# Wdr59 (GATOR2 complex protein WDR59), Mus musculus

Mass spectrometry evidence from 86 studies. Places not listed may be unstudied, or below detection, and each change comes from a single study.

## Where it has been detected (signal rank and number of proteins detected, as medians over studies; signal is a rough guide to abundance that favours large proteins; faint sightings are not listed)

dentate gyrus — #1700 of 4700 (1 study)
subcutaneous adipose tissue — #3300 of 8700 (1 study)
embryonic stem cells — #2700 of 5700 (5 studies, 2600 to 5500)
activated B cells — #3300 of 7800 (2 studies, 2400 to 4100)
Th2 cells — #3200 of 7200 (2 studies, 2800 to 3500)
visceral adipose tissue — #3500 of 8700 (1 study)
brown adipose tissue — #3500 of 7900 (1 study)
striatum — #3600 of 7700 (2 studies, 3100 to 4200)
pancreatic islets — #3900 of 8400 (3 studies, 3800 to 3900)
cerebral cortex — #3800 of 7600 (2 studies, 3300 to 4300)
activated CD4+ T cells — #3000 of 4800 (1 study)
podocytes — #3800 of 7400 (1 study)
glomeruli — #4400 of 9700 (1 study)
Ba/F3 cells — #3100 of 4900 (1 study)
primary neurons — #4300 of 9200 (1 study)
colon epithelial cells — #3900 of 7700 (1 study)
B cells — #3800 of 6800 (2 studies, 3700 to 3900)
hippocampus — #3900 of 6900 (6 studies, 2300 to 5900)
lymph node T cells — #4100 of 7000 (1 study)
cortical neurons — #4600 of 8600 (1 study)
hippocampal neurons — #4400 of 8000 (1 study)
fibroblasts — #4400 of 7900 (1 study)
prefrontal cortex — #4100 of 6400 (1 study)
dorsal root ganglion — #4800 of 8800 (2 studies, 4500 to 5000)
pancreas — #4400 of 7400 (2 studies, 4100 to 4800)
hippocampal graft (Homo sapiens with Mus musculus) — #4500 of 7600 (1 study)
blood progenitor cells — #4800 of 8300 (1 study)
somites — #4700 of 7800 (1 study)
lung fibroblasts — #4500 of 7100 (1 study)
ovary — #4800 of 7900 (1 study)
CD8+ T cells — #4800 of 7700 (5 studies, 2800 to 5300)
liver — #4600 of 7200 (6 studies, 2400 to 6700)
IMG microglial cells — #5000 of 8100 (1 study)
thalamus — #5200 of 8800 (1 study)
NSC-34 cells — #4400 of 6300 (1 study)
brain — #4800 of 7600 (5 studies, 4200 to 5700)
C2C12 cells — #4800 of 7200 (1 study)
CD4+ T cells — #4800 of 7100 (2 studies, 4700 to 4800)
posterior presomitic mesoderm — #5000 of 7800 (1 study)
bone marrow-derived macrophages — #5100 of 7800 (1 study)
ML-1 cells — #4900 of 7000 (1 study)
anterior presomitic mesoderm — #5100 of 7500 (1 study)
embryonic fibroblasts — #5600 of 8900 (2 studies, 5200 to 6000)
kidney glomerulus — #5900 of 8800 (1 study)
testis — #6200 of 9600 (2 studies, 5900 to 6500)
kidney — #6500 of 11000 (1 study)

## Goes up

LPS and IL-4 (24 h) vs naive — CD19+ B cells sorted from lymph nodes of adult C57BL/6 mice — 1.7-fold (n=3)
anti-CD40 + IL-4 (40 h) vs naive — B cells purified from lymph nodes of adult C57BL/6 mice — 3.1-fold (n=3)
anti-IgM + anti-CD40 + IL-4 (40 h) vs naive — B cells purified from lymph nodes of adult C57BL/6 mice — 2.5-fold (n=3)
anti-IgM + IL-4 (40 h) vs naive — B cells purified from lymph nodes of adult C57BL/6 mice — 3.3-fold (n=3)
CD3/CD28 stimulation for 48 h vs not stimulated, Foxk1 knockout — CD8+ T cells from wild-type mice — 1.5-fold (n=4)
ethanol vs untreated, in wild-type cells — mouse kidney medullary (KM) cells — quantified only in WT EtOH (n=3)
Ndufs4 knockout vs non-targeting control — allograft tumors of mouse melanoma cells grown in C57BL/6 mice — 1.3-fold (n=4)

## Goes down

anti-IgM + anti-CD40 (40 h) vs naive — B cells purified from lymph nodes of adult C57BL/6 mice — 2.5-fold (n=3)
Lonp1 siRNA knockdown (48 h) vs non-targeting siRNA — immortalized mouse embryonic fibroblasts — quantified only in control (n=3)
Clpp knockout plus Lonp1 knockdown vs control — immortalized mouse embryonic fibroblasts — quantified only in control (n=3)
Lonp1 siRNA knockdown vs non-targeting siRNA, both in Clpp knockout cells — immortalized mouse embryonic fibroblasts — quantified only in CLPP KO (n=3)
120 h vs 0 h — mouse embryonic stem cell-derived gastruloids — 1.6-fold (n=3)
IgE and IL-4 vs untreated — cultured primary mouse mast cells — quantified only in untreated (n=4)
IL-4 and IL-33 vs untreated — cultured primary mouse mast cells — 1.9-fold (n=4)
osmotic stress (sucrose 450 mosm/L, 24 h) vs control medium, both Bpgm knockdown — mouse embryonic fibroblast (MEF) cells — 2.3-fold (n=5)
postnatal day 5 vs day 2 — oocytes isolated from mouse ovaries — 2-fold (n=6)
imiquimod with vehicle gel vs vehicle gel only — back skin of adult mice — 1.9-fold (n=6)

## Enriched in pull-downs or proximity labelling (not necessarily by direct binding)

Advillin-Cre TurboID vs Cre-negative control, both given biotin water — streptavidin pull-downs from L3-L5 dorsal root ganglia of adult mice fed biotin water — 5-fold (n=8)
RACK2 pull-down vs beads without RACK2 — pull-downs with avidin beads from mouse liver lysate — 3.1-fold (n=2)

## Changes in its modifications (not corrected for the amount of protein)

S361 phosphorylation (Q8C0M0): chronic insulin vs untreated, both insulin-stimulated — mouse 3T3-L1 adipocytes differentiated in culture — 2.2-fold lower (n=4)
S361 phosphorylation (Q8C0M0): dexamethasone vs untreated, both insulin-stimulated — mouse 3T3-L1 adipocytes differentiated in culture — 1.9-fold lower (n=4)
S361 phosphorylation (Q8C0M0): dexamethasone vs untreated, both unstimulated — mouse 3T3-L1 adipocytes differentiated in culture — 4.6-fold lower (n=4)
S564 phosphorylation (Q8C0M0): chronic insulin vs untreated, both insulin-stimulated — mouse 3T3-L1 adipocytes differentiated in culture — 1.8-fold lower (n=4)
S564 phosphorylation (Q8C0M0): dexamethasone vs untreated, both insulin-stimulated — mouse 3T3-L1 adipocytes differentiated in culture — 1.5-fold lower (n=4)
S564 phosphorylation (Q8C0M0): dexamethasone vs untreated, both unstimulated — mouse 3T3-L1 adipocytes differentiated in culture — 2-fold lower (n=4)
S564 phosphorylation (Q8C0M0): JAK2 V617F vs wild-type JAK2, both untreated — mouse Ba/F3 pro-B cells expressing JAK2 — 2-fold lower (n=4)
S564 phosphorylation (Q8C0M0): ruxolitinib and EPO vs EPO alone, wild-type JAK2 — mouse Ba/F3 pro-B cells expressing JAK2 — 2.2-fold lower (n=4)
S603 phosphorylation (Q8C0M0): BCNU and auranofin (2 h) vs untreated, both stimulated with insulin — 3T3-L1 adipocytes differentiated in culture from fibroblasts — 1.8-fold lower (n=4)
S603 phosphorylation (Q8C0M0): insulin stimulation vs no insulin, both untreated — 3T3-L1 adipocytes differentiated in culture from fibroblasts — 3.7-fold higher (n=4)
S603 phosphorylation (Q8C0M0): insulin (100 nM, 10 min) vs no insulin, in control cells — mouse 3T3-L1 adipocytes differentiated in culture — 2.9-fold higher (n=6)
S603 phosphorylation (Q8C0M0): insulin (100 nM, 10 min) vs no insulin, in MPQ-treated cells — mouse 3T3-L1 adipocytes differentiated in culture — 4.2-fold higher (n=4)
S603 phosphorylation (Q6PJI9): 4OHT induction of cRAF-ErT2 (2 h) vs non-induced, both with DMSO — Erk1-knockout, Erk2-null mouse embryonic stem cells expressing analogue-sensitive Erk2 Q103A and inducible cRAF-ErT2 — 1.7-fold lower (n=3)
S634 phosphorylation (Q8C0M0): pilocarpine-induced status epilepticus vs mock treatment, both 4 h after, diazepam given to both — hippocampus of adult male C57BL/6N mice — 1.4-fold lower (n=4)
S848 phosphorylation (Q8C0M0): insulin (100 nM, 10 min) vs no insulin, in control cells — mouse 3T3-L1 adipocytes differentiated in culture — quantified only in control insulin (n=6)
S848 phosphorylation (Q8C0M0): insulin (100 nM, 10 min) vs no insulin, in MPQ-treated cells — mouse 3T3-L1 adipocytes differentiated in culture — quantified only in MPQ insulin (n=4)